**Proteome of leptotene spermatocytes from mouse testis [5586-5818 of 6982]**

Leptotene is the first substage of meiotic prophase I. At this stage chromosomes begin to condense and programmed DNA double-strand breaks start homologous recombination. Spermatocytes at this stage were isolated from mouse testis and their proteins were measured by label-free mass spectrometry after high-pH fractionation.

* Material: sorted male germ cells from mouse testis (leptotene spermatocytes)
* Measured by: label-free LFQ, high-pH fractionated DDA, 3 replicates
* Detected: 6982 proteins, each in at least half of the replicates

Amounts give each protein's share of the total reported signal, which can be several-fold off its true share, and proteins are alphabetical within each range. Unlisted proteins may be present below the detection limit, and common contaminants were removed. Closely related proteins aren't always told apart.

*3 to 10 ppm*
Abca17 [E9PX95]; Acp2 [P24638]; Acp5 [Q05117]; Ager [Q62151]; Ago1 [Q8CJG1]; Ak3 [Q9WTP7]; Alg8 [Q6P8H8]; Anxa3 [O35639]; Ap4s1 [Q9WVL1]; Arhgap26 [Q6ZQ82]; Arhgap33 [Q80YF9]; Arid3b [Q9Z1N7].
As3mt [Q91WU5]; Asb1 [Q9WV74]; Asb6 [Q91ZU1]; Asnsd1 [Q8BFS9]; Asxl1 [P59598]; Atg12 [Q9CQY1]; Atg2a [Q6P4T0]; Bbs1 [Q3V3N7]; Brms1 [Q99N20]; Calb2 [Q08331]; Capns1 [O88456]; Ccdc127 [Q3TC33].
Ccdc178 [Q8CDV0]; Ccdc66 [Q6NS45]; Ccdc88b [Q4QRL3]; Cdc123 [Q8CII2]; Cdc42ep4 [Q9JM96]; Cdca2 [Q14B71]; Cdk10 [Q3UMM4]; Cdk20 [Q9JHU3]; Cdk6 [Q64261]; Cdkl2 [Q9QUK0]; Cetn4 [Q8K4K1]; Chd6 [A3KFM7].
Chek2 [Q9Z265]; Cic [Q924A2]; Clybl [Q8R4N0]; Cnn1 [Q08091]; Col4a1 [P02463]; Commd8 [Q9CZG3]; Coro2a [Q8C0P5]; Cr1l [Q64735]; Cst3 [P21460]; Ctsc [P97821]; Cyb5r4 [Q3TDX8]; Cybc1 [Q3TYS2].
Cyfip2 [Q5SQX6]; D3Ertd751e [Q8BGN2]; Dennd11 [Q3UHG7]; Dmac1 [Q9CQ00]; Dnm1 [P39053]; DSCC1 [Q14AI0]; Dtx3 [Q80V91]; Dyrk1b [Q9Z188]; E2f5 [Q61502]; Ebp [P70245]; Egln1 [Q91YE3]; Ehd3 [Q9QXY6].
Eml2 [Q7TNG5]; Entpd2 [O55026]; Entr1 [A2AIW0]; Espn [Q9ET47]; Fam133b [Q9CVI2]; Fam210a [Q8BGY7]; Fam234a [Q8C0Z1]; Fam83g [Q5SWY7]; Fbxl19 [Q6PB97]; Fbxl20 [Q9CZV8]; Frmd8 [Q3UFK8]; Gab1 [Q9QYY0].
Gbp2 [Q9Z0E6]; Gcc1 [Q9D4H2]; Gemin8 [Q8BHE1]; Gid4 [Q9CPY6]; Glb1l [Q8VC60]; Glcci1 [Q8K3I9]; Gne [Q91WG8]; Gorasp1 [Q91X51]; Gpat4 [Q8K2C8]; Gpr89 [Q8BS95]; Gramd1b [Q80TI0]; Gtpbp8 [Q9CY28].
Gucy1a1 [Q9ERL9]; Hemk1 [Q921L7]; Hm13 [Q9D8V0]; Hps6 [Q8BLY7]; Hspa1l [P16627]; Hydin [Q80W93]; Ikbip [Q9DBZ1]; Ilrun [Q3TT38]; Inpp1 [P49442]; Itpk1 [Q8BYN3]; Jcad [Q5DTX6]; Kank3 [Q9Z1P7].
Kansl1 [Q80TG1]; Kat6a [Q8BZ21]; Kctd3 [Q8BFX3]; Kdsr [Q6GV12]; Klhdc2 [Q4G5Y1]; Klhdc3 [Q8VEM9]; Klhl22 [Q99JN2]; Limk1 [P53668]; Lin28a [Q8K3Y3]; Lrrfip1 [Q3UZ39]; Macrod1 [Q922B1]; Map4k3 [Q99JP0].
Max [P28574]; Metap1d [Q9CPW9]; Mif4gd [Q3UBZ5]; Mindy4 [Q3UQI9]; Mipol1 [Q9D9F8]; Mlxip [Q2VPU4]; Mon1b [Q8BMQ8]; Morf4l2 [Q9R0Q4]; Mpp1 [P70290]; Mreg [Q6NVG5]; Mrm3 [Q5ND52]; Mrpl42 [Q9CPV3].
Mtcl2 [E1U8D0]; Mtif3 [Q9CZD5]; Mtm1 [Q9Z2C5]; Mtnd1 [P03888]; Mtrf1l [Q8BJU9]; Myl4 [P09541]; Mynn [Q99MD8]; Nbr1 [P97432]; Nfat5 [Q9WV30]; Nfx1 [B1AY10]; Nlrp4a [Q8BU40]; Nol3 [Q9D1X0].
Nrm [Q8VC65]; Ntaq1 [Q80WB5]; Nudt8 [Q9CR24]; Padi3 [Q9Z184]; Pafah2 [Q8VDG7]; Pbx2 [O35984]; Pcgf1 [Q8R023]; Phf20l1 [Q8CCJ9]; Phf21a [Q6ZPK0]; Phf6 [Q9D4J7]; Pik3r1 [P26450]; Pinx1 [Q9CZX5].
Plxna1 [P70206]; Pop7 [Q9DCH2]; Ppcs [Q8VDG5]; Ppp1r14a [Q91VC7]; Ppp2r5a [Q6PD03]; Prkcb [P68404]; Prkd1 [Q62101]; Psmb10 [O35955]; UPF0688 protein C1orf174 homolog (Q80WR5); Rab3a [P63011]; Rad51d [O55230]; Rad9b [Q6WBX7].
Raver2 [Q7TPD6]; Rbm45 [Q8BHN5]; Rbms2 [Q8VC70]; Recql4 [Q75NR7]; Rgs10 [Q9CQE5]; Rnf115 [Q9D0C1]; Rnf34 [Q99KR6]; Rnf7 [Q9WTZ1]; Rnf8 [Q8VC56]; Rtel1 [Q0VGM9]; Rubcn [Q80U62]; Rwdd4 [Q9CPR1].
Sclt1 [G5E861]; Sec11c [Q9D8V7]; Sec22a [Q8BH47]; Sirt5 [Q8K2C6]; Slc25a36 [Q922G0]; Slc30a6 [Q8BJM5]; Slc4a2 [P13808]; Slc4a7 [Q8BTY2]; Snx17 [Q8BVL3]; Sphk2 [Q9JIA7]; Spryd4 [Q91WK1]; Steep1 [Q8VDP2].
Stil [Q60988]; Stx8 [O88983]; Tacc2 [Q9JJG0]; Tatdn3 [Q3U1C6]; Tbc1d24 [Q3UUG6]; Tbc1d32 [Q3URV1]; Tbccd1 [Q640P7]; Tbrg1 [Q3UB74]; Tcf12 [Q61286]; Tcf25 [Q8R3L2]; Tfeb [Q9R210]; Tgoln1/Tgoln2 [Q62313].
Thap11 [Q9JJD0]; Ticrr [Q8BQ33]; Tjap1 [Q9DCD5]; Tle1 [Q62440]; Tmem106b [Q80X71]; Tmem126b [Q9D1R1]; Tmem201 [A2A8U2]; Tmem259 [Q8CIV2]; Tmem38b [Q9DAV9]; Top1mt [Q8R4U6]; Tor1b [Q9ER41]; Tpgs1 [Q99MS8].
Tpp1 [O89023]; Tppp [Q7TQD2]; Trabd [Q99JY4]; Traf6 [P70196]; Triap1 [Q9D8Z2]; Tsen15 [Q8R3W5]; Tspan14 [Q8QZY6]; Ttc14 [Q9CSP9]; Ttc8 [Q8VD72]; Ttll1 [Q91V51]; Tubgcp5 [Q8BKN5]; Ube2j2 [Q6P073].
Ubox5 [Q925F4]; Ufsp1 [Q9CZP0]; Usp54 [Q8BL06]; Vcpkmt [Q8C436]; Vhl [P40338]; Vti1a [O89116]; Wwp1 [Q8BZZ3]; Xlr3a [Q60595]; Xxylt1 [Q3U4G3]; Ypel5 [P62700]; Zcchc4 [Q8BKW4]; Zfp91 [Q62511].
Zgrf1 [Q0VGT4]; Zmiz2 [Q8CIE2]; Znf219 [Q6IQX8]; Znf511 [Q6P0X2]; Zrsr2 [Q62377].